== ITGA6 (Integrin subunit alpha 6), Canis lupus [J9NVU0] ==

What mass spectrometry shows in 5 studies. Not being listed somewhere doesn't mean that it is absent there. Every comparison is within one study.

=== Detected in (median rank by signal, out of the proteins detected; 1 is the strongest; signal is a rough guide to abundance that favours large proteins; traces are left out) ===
- endothelial colony-forming cells	rank 730 of 7200 (1 study)
- mammary tumor	rank 460 of 2000 (1 study)

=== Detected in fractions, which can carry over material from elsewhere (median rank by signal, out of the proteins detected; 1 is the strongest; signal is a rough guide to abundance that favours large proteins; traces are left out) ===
- dog uterine stromal cells, extracellular vesicles	rank 120 of 2200 (1 study)
- cecum, mucus	rank 390 of 2700 (1 study)
- MDCK cells, extracellular vesicles	rank 220 of 780 (1 study)
- distal colon, mucus	rank 640 of 3600 (1 study)
- ileum, mucus	rank 630 of 3100 (1 study)
- proximal colon, mucus	rank 650 of 3200 (1 study)
- duodenum, mucus	rank 700 of 3300 (1 study)
- jejunum, mucus	rank 720 of 3500 (1 study)